# PF3D7_1354600 (60S ribosomal protein L7-2, putative), Plasmodium falciparum

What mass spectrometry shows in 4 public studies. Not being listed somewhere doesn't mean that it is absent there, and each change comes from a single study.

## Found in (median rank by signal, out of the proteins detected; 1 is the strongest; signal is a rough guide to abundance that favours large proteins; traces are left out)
- cultured cells — #1000 of 3800 (2 studies, 550 to 1500)
- asexual blood stage (Plasmodium falciparum with Homo sapiens) — #1500 of 5900 (1 study)
- gametocytes — #1400 of 4300 (1 study)
- cultured cells (Plasmodium falciparum with Homo sapiens) — #1200 of 2600 (1 study)